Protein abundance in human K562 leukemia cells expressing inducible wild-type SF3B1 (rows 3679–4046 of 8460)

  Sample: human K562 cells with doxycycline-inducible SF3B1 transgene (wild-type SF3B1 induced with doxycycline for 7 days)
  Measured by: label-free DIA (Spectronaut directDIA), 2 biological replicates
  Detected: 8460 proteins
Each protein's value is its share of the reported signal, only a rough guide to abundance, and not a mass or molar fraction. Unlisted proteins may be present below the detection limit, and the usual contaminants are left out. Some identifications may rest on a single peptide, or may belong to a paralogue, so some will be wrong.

  NDUFAF7 [Q7L592] — 38 ppm
  GOSR1 [O95249] — 38 ppm
  DHRS3 [O75911] — 38 ppm
  APOOL [Q6UXV4] — 38 ppm
  YJU2 [Q9BW85] — 38 ppm
  AGO3 [Q9H9G7] — 38 ppm
  CD58 [P19256] — 38 ppm
  RWDD4 [Q6NW29] — 38 ppm
  RRP7A [Q9Y3A4] — 37 ppm
  MAPK8 [P45983] — 37 ppm
  CPD [O75976] — 37 ppm
  COQ8A [Q8NI60] — 37 ppm
  POLR3C [Q9BUI4] — 37 ppm
  ECM1 [Q16610] — 37 ppm
  VAC14 [Q08AM6] — 37 ppm
  ASCC1 [Q8N9N2] — 37 ppm
  C3 [P01024] — 37 ppm
  IRAG2 [Q12912] — 37 ppm
  MIPEP [Q99797] — 37 ppm
  H2AC21 [Q8IUE6] — 37 ppm
  MEN1 [O00255] — 37 ppm
  PHAX [Q9H814] — 37 ppm
  BBLN [Q9BUW7] — 37 ppm
  CKAP4 [Q07065] — 37 ppm
  HDAC3 [O15379] — 37 ppm
  PBX2 [P40425] — 37 ppm
  KDM5C [P41229] — 37 ppm
  UTP25 [Q68CQ4] — 37 ppm
  TOLLIP [Q9H0E2] — 37 ppm
  SHCBP1 [Q8NEM2] — 37 ppm
  VPS11 [Q9H270] — 37 ppm
  CD36 [P16671] — 37 ppm
  PSTPIP2 [Q9H939] — 37 ppm
  NUDT4B [A0A024RBG1] — 37 ppm
  ODR4 [Q5SWX8] — 37 ppm
  MT-ND4 [P03905] — 37 ppm
  NAGA [P17050] — 37 ppm
  RAD18 [Q9NS91] — 37 ppm
  NUB1 [Q9Y5A7] — 37 ppm
  RB1 [P06400] — 37 ppm
  INTS8 [Q75QN2] — 37 ppm
  GPATCH4 [Q5T3I0] — 37 ppm
  FAR1 [Q8WVX9] — 37 ppm
  POLR2L [P62875] — 37 ppm
  SMYD3 [Q9H7B4] — 37 ppm
  GATB [O75879] — 37 ppm
  ARL15 [Q9NXU5] — 37 ppm
  LYRM4 [Q9HD34] — 37 ppm
  GALNT2 [Q10471] — 37 ppm
  CPS1 [P31327] — 37 ppm
  DYNLL2 [Q96FJ2] — 37 ppm
  GGPS1 [O95749] — 37 ppm
  TRIP11 [Q15643] — 37 ppm
  DAP [P51397] — 37 ppm
  MRPS26 [Q9BYN8] — 37 ppm
  MORF4L2 [Q15014] — 37 ppm
  RAF1 [P04049] — 37 ppm
  ATG12 [O94817] — 37 ppm
  SELENBP1 [Q13228] — 37 ppm
  FARS2 [O95363] — 37 ppm
  DHX36 [Q9H2U1] — 37 ppm
  MINDY4 [Q4G0A6] — 37 ppm
  NCKIPSD [Q9NZQ3] — 37 ppm
  SDAD1 [Q9NVU7] — 37 ppm
  TAGLN3 [Q9UI15] — 37 ppm
  GLG1 [Q92896] — 37 ppm
  TRMT1L [Q7Z2T5] — 37 ppm
  PHF2 [O75151] — 37 ppm
  PTGR3 [Q8N4Q0] — 37 ppm
  C1D [Q13901] — 36 ppm
  MYO1F [O00160] — 36 ppm
  TRABD [Q9H4I3] — 36 ppm
  CHAMP1 [Q96JM3] — 36 ppm
  TM9SF2 [Q99805] — 36 ppm
  CTDP1 [Q9Y5B0] — 36 ppm
  MPC1 [Q9Y5U8] — 36 ppm
  LIMD1 [Q9UGP4] — 36 ppm
  UQCC2 [Q9BRT2] — 36 ppm
  SMARCD3 [Q6STE5] — 36 ppm
  WIPI2 [Q9Y4P8] — 36 ppm
  KIF15 [Q9NS87] — 36 ppm
  COMTD1 [Q86VU5] — 36 ppm
  MICAL3 [Q7RTP6] — 36 ppm
  MARCHF5 [Q9NX47] — 36 ppm
  ATXN2 [Q99700] — 36 ppm
  ALKBH6 [Q3KRA9] — 36 ppm
  MAP2K4 [P45985] — 36 ppm
  BICD2 [Q8TD16] — 36 ppm
  VAV3 [Q9UKW4] — 36 ppm
  USP32 [Q8NFA0] — 36 ppm
  SLC30A6 [Q6NXT4] — 36 ppm
  DNAJC21 [Q5F1R6] — 36 ppm
  YIPF5 [Q969M3] — 36 ppm
  FBXO30 [Q8TB52] — 36 ppm
  MTMR14 [Q8NCE2] — 36 ppm
  ELP5 [Q8TE02] — 36 ppm
  GUF1 [Q8N442] — 36 ppm
  TERF2 [Q15554] — 36 ppm
  DHX37 [Q8IY37] — 36 ppm
  ARHGEF12 [Q9NZN5] — 36 ppm
  POLR3D [P05423] — 36 ppm
  PTGR2 [Q8N8N7] — 36 ppm
  SIRT5 [Q9NXA8] — 36 ppm
  NAB2 [Q15742] — 36 ppm
  PSEN1 [P49768] — 36 ppm
  DAGLB [Q8NCG7] — 36 ppm
  RAD51B [O15315] — 36 ppm
  SPAST [Q9UBP0] — 36 ppm
  CD320 [Q9NPF0] — 36 ppm
  CDK12 [Q9NYV4] — 36 ppm
  MIOS [Q9NXC5] — 36 ppm
  TRIM27 [P14373] — 36 ppm
  OSBPL6 [Q9BZF3] — 36 ppm
  ARHGAP19 [Q14CB8] — 36 ppm
  WASHC4 [Q2M389] — 36 ppm
  SGTB [Q96EQ0] — 36 ppm
  GTF2H3 [Q13889] — 36 ppm
  PIK3R4 [Q99570] — 36 ppm
  PPIL3 [Q9H2H8] — 36 ppm
  GIT1 [Q9Y2X7] — 36 ppm
  PLP2 [Q04941] — 36 ppm
  RSRC2 [Q7L4I2] — 36 ppm
  MOB2 [Q70IA6] — 36 ppm
  PDCL [Q13371] — 36 ppm
  CHLSN [Q9BRJ6] — 36 ppm
  ZMYM4 [Q5VZL5] — 36 ppm
  AMPD3 [Q01432] — 36 ppm
  PUS7L [Q9H0K6] — 36 ppm
  AKT1 [P31749] — 35 ppm
  RMC1 [Q96DM3] — 35 ppm
  BCKDHA [P12694] — 35 ppm
  COX19 [Q49B96] — 35 ppm
  CCNB2 [O95067] — 35 ppm
  RBM19 [Q9Y4C8] — 35 ppm
  BRD2 [P25440] — 35 ppm
  UTP23 [Q9BRU9] — 35 ppm
  RFESD [Q8TAC1] — 35 ppm
  GON4L [Q3T8J9] — 35 ppm
  C19orf25 [Q9UFG5] — 35 ppm
  KLHL7 [Q8IXQ5] — 35 ppm
  MMAB [Q96EY8] — 35 ppm
  UCHL1 [P09936] — 35 ppm
  GFER [P55789] — 35 ppm
  CDK4 [P11802] — 35 ppm
  SLC7A6OS [Q96CW6] — 35 ppm
  COPS7B [Q9H9Q2] — 35 ppm
  SDHC [Q99643] — 35 ppm
  KNOP1 [Q1ED39] — 35 ppm
  CLPTM1L [Q96KA5] — 35 ppm
  HLTF [Q14527] — 35 ppm
  CHPT1 [Q8WUD6] — 35 ppm
  WASL [O00401] — 35 ppm
  PIK3C3 [Q8NEB9] — 35 ppm
  RPP30 [P78346] — 35 ppm
  FN3K [Q9H479] — 35 ppm
  BRD3 [Q15059] — 35 ppm
  OPLAH [O14841] — 35 ppm
  GBA1 [P04062] — 35 ppm
  PMF1 [Q6P1K2] — 35 ppm
  NOPCHAP1 [Q8N5I9] — 35 ppm
  FADD [Q13158] — 35 ppm
  DPAGT1 [Q9H3H5] — 35 ppm
  FAM8A1 [Q9UBU6] — 35 ppm
  TRAF6 [Q9Y4K3] — 35 ppm
  PDCL3 [Q9H2J4] — 35 ppm
  NCAPD3 [P42695] — 35 ppm
  SYF2 [O95926] — 35 ppm
  FAM210A [Q96ND0] — 35 ppm
  DPP9 [Q86TI2] — 35 ppm
  DCTN6 [O00399] — 35 ppm
  TRRAP [Q9Y4A5] — 35 ppm
  SIRT2 [Q8IXJ6] — 35 ppm
  POU2F1 [P14859] — 35 ppm
  NUDT2 [P50583] — 35 ppm
  TRMT61A [Q96FX7] — 35 ppm
  SKP2 [Q13309] — 35 ppm
  INTS7 [Q9NVH2] — 35 ppm
  NOA1 [Q8NC60] — 35 ppm
  RPTOR [Q8N122] — 35 ppm
  NSMCE4A [Q9NXX6] — 35 ppm
  DICER1 [Q9UPY3] — 35 ppm
  PPP4R3A [Q6IN85] — 35 ppm
  TSC22D1 [Q15714] — 35 ppm
  SRFBP1 [Q8NEF9] — 35 ppm
  FN1 [P02751] — 35 ppm
  VIPAS39 [Q9H9C1] — 34 ppm
  NCK1 [P16333] — 34 ppm
  UPF2 [Q9HAU5] — 34 ppm
  LENG8 [Q96PV6] — 34 ppm
  DCDC1 [M0R2J8] — 34 ppm
  STK25 [O00506] — 34 ppm
  ERBIN [Q96RT1] — 34 ppm
  ACSM4 [P0C7M7] — 34 ppm
  ZNF330 [Q9Y3S2] — 34 ppm
  BPGM [P07738] — 34 ppm
  GUSB [P08236] — 34 ppm
  DHRS13 [Q6UX07] — 34 ppm
  FBXO7 [Q9Y3I1] — 34 ppm
  ZCCHC17 [Q9NP64] — 34 ppm
  STK38 [Q15208] — 34 ppm
  FKBP15 [Q5T1M5] — 34 ppm
  ATF1 [P18846] — 34 ppm
  ARL2BP [Q9Y2Y0] — 34 ppm
  ERI1 [Q8IV48] — 34 ppm
  SLC4A7 [Q9Y6M7] — 34 ppm
  MRPS12 [O15235] — 34 ppm
  BABAM1 [Q9NWV8] — 34 ppm
  TONSL [Q96HA7] — 34 ppm
  TMEM11 [P17152] — 34 ppm
  NADSYN1 [Q6IA69] — 34 ppm
  C5orf22 [Q49AR2] — 34 ppm
  TRAPPC12 [Q8WVT3] — 34 ppm
  ANKRD17 [O75179] — 34 ppm
  AAR2 [Q9Y312] — 34 ppm
  MRPS30 [Q9NP92] — 34 ppm
  EBAG9 [O00559] — 34 ppm
  TTI2 [Q6NXR4] — 34 ppm
  SASS6 [Q6UVJ0] — 34 ppm
  MRS2 [Q9HD23] — 34 ppm
  CSNK1D [P48730] — 34 ppm
  SFXN2 [Q96NB2] — 34 ppm
  ARHGAP4 [P98171] — 34 ppm
  CMSS1 [Q9BQ75] — 34 ppm
  UBP1 [Q9NZI7] — 34 ppm
  CCDC25 [Q86WR0] — 34 ppm
  ORC5 [O43913] — 34 ppm
  RBM7 [Q9Y580] — 34 ppm
  NOP9 [Q86U38] — 34 ppm
  ARHGAP17 [Q68EM7] — 34 ppm
  HDDC3 [Q8N4P3] — 34 ppm
  TIMELESS [Q9UNS1] — 34 ppm
  CCDC97 [Q96F63] — 34 ppm
  KLC3 [Q6P597] — 34 ppm
  THAP12 [O43422] — 34 ppm
  PPP4R2 [Q9NY27] — 34 ppm
  ARL5B [Q96KC2] — 34 ppm
  ARHGAP35 [Q9NRY4] — 34 ppm
  CDC20 [Q12834] — 34 ppm
  MED16 [Q9Y2X0] — 34 ppm
  TSPYL2 [Q9H2G4] — 34 ppm
  ARFIP2 [P53365] — 34 ppm
  DGAT1 [O75907] — 34 ppm
  NDUFV3 [P56181] — 34 ppm
  POLD3 [Q15054] — 34 ppm
  MAPKAPK2 [P49137] — 34 ppm
  CBFA2T3 [O75081] — 34 ppm
  PRKCD [Q05655] — 34 ppm
  SELENOF [O60613] — 34 ppm
  L3HYPDH [Q96EM0] — 34 ppm
  MZT1 [Q08AG7] — 34 ppm
  TMEM258 [P61165] — 33 ppm
  TMEM41B [Q5BJD5] — 33 ppm
  BCL2L1 [Q07817] — 33 ppm
  RABAC1 [Q9UI14] — 33 ppm
  COA1 [Q9GZY4] — 33 ppm
  UBE3C [Q15386] — 33 ppm
  GTF3C2 [Q8WUA4] — 33 ppm
  C11orf54 [Q9H0W9] — 33 ppm
  ZNF385A [Q96PM9] — 33 ppm
  IVNS1ABP [Q9Y6Y0] — 33 ppm
  TRMT6 [Q9UJA5] — 33 ppm
  SCD [O00767] — 33 ppm
  NME6 [O75414] — 33 ppm
  VPS45 [Q9NRW7] — 33 ppm
  TRIM56 [Q9BRZ2] — 33 ppm
  NUDT16 [Q96DE0] — 33 ppm
  PTGS1 [P23219] — 33 ppm
  INTS9 [Q9NV88] — 33 ppm
  XPNPEP3 [Q9NQH7] — 33 ppm
  HNRNPH2 [P55795] — 33 ppm
  AURKC [Q9UQB9] — 33 ppm
  ST7 [Q9NRC1] — 33 ppm
  PHKA2 [P46019] — 33 ppm
  RAB9A [P51151] — 33 ppm
  USE1 [Q9NZ43] — 33 ppm
  ZNF24 [P17028] — 33 ppm
  DCAKD [Q8WVC6] — 33 ppm
  FBXO3 [Q9UK99] — 33 ppm
  MRPL54 [Q6P161] — 33 ppm
  SPTBN2 [O15020] — 33 ppm
  GRB10 [Q13322] — 33 ppm
  RMND5A [Q9H871] — 33 ppm
  KYAT1 [Q16773] — 33 ppm
  FASTKD1 [Q53R41] — 33 ppm
  CCDC51 [Q96ER9] — 33 ppm
  FAHD1 [Q6P587] — 33 ppm
  CCDC134 [Q9H6E4] — 33 ppm
  FASTKD5 [Q7L8L6] — 33 ppm
  ANAPC5 [Q9UJX4] — 33 ppm
  RNF7 [Q9UBF6] — 33 ppm
  RPL37 [P61927] — 33 ppm
  MSTO1 [Q9BUK6] — 33 ppm
  DHRS1 [Q96LJ7] — 33 ppm
  PRSS21 [Q9Y6M0] — 33 ppm
  ZMAT2 [Q96NC0] — 33 ppm
  JAK3 [P52333] — 33 ppm
  AGPAT2 [O15120] — 33 ppm
  SNRNP27 [Q8WVK2] — 33 ppm
  CNOT11 [Q9UKZ1] — 33 ppm
  TOR1A [O14656] — 33 ppm
  ANKRD29 [Q8N6D5] — 33 ppm
  SH3GLB1 [Q9Y371] — 33 ppm
  MED24 [O75448] — 33 ppm
  SNX33 [Q8WV41] — 33 ppm
  BRCC3 [P46736] — 33 ppm
  TASOR [Q9UK61] — 33 ppm
  SCARB1 [Q8WTV0] — 33 ppm
  ARHGAP6 [O43182] — 33 ppm
  TTK [P33981] — 33 ppm
  RSF1 [Q96T23] — 33 ppm
  DUSP3 [P51452] — 33 ppm
  MYCBP2 [O75592] — 33 ppm
  KLHL18 [O94889] — 33 ppm
  RABGAP1 [Q9Y3P9] — 33 ppm
  COL23A1 [Q86Y22] — 33 ppm
  MEAK7 [Q6P9B6] — 33 ppm
  SPTB [P11277] — 33 ppm
  DPH2 [Q9BQC3] — 33 ppm
  RAB11FIP1 [Q6WKZ4] — 33 ppm
  SKA1 [Q96BD8] — 32 ppm
  GNAQ [P50148] — 32 ppm
  MRPS25 [P82663] — 32 ppm
  TBC1D10B [Q4KMP7] — 32 ppm
  DHX33 [Q9H6R0] — 32 ppm
  ANAPC4 [Q9UJX5] — 32 ppm
  SPTBN4 [Q9H254] — 32 ppm
  EYA3 [Q99504] — 32 ppm
  CMTM6 [Q9NX76] — 32 ppm
  SRBD1 [Q8N5C6] — 32 ppm
  KATNB1 [Q9BVA0] — 32 ppm
  ARID3B [Q8IVW6] — 32 ppm
  CEP20 [Q96NB1] — 32 ppm
  TBK1 [Q9UHD2] — 32 ppm
  PRPF18 [Q99633] — 32 ppm
  MGAT3 [Q09327] — 32 ppm
  GCC2 [Q8IWJ2] — 32 ppm
  DYRK1A [Q13627] — 32 ppm
  NT5C2 [P49902] — 32 ppm
  ARFGAP3 [Q9NP61] — 32 ppm
  POLR2F [P61218] — 32 ppm
  TRADD [Q15628] — 32 ppm
  WDR44 [Q5JSH3] — 32 ppm
  EPM2AIP1 [Q7L775] — 32 ppm
  SEPSECS [Q9HD40] — 32 ppm
  USP28 [Q96RU2] — 32 ppm
  CTU1 [Q7Z7A3] — 32 ppm
  ILVBL [A1L0T0] — 32 ppm
  TSPAN31 [Q12999] — 32 ppm
  HERC1 [Q15751] — 32 ppm
  TXNIP [Q9H3M7] — 32 ppm
  AKAP17A [Q02040] — 32 ppm
  MAFG [O15525] — 32 ppm
  MRPL27 [Q9P0M9] — 32 ppm
  MAEA [Q7L5Y9] — 32 ppm
  ALG9 [Q9H6U8] — 32 ppm
  HOMEZ [Q8IX15] — 32 ppm
  EEF2K [O00418] — 32 ppm
  BLOC1S2 [Q6QNY1] — 32 ppm
  ECSIT [Q9BQ95] — 32 ppm
  MAP7 [Q14244] — 32 ppm
  DNAJC12 [Q9UKB3] — 32 ppm
  DYSF [O75923] — 32 ppm
  SAMD9 [Q5K651] — 32 ppm
  ALAD [P13716] — 32 ppm
  BOLA3 [Q53S33] — 32 ppm
  KIF21A [Q7Z4S6] — 32 ppm
  AGTRAP [Q6RW13] — 32 ppm
  PARS2 [Q7L3T8] — 32 ppm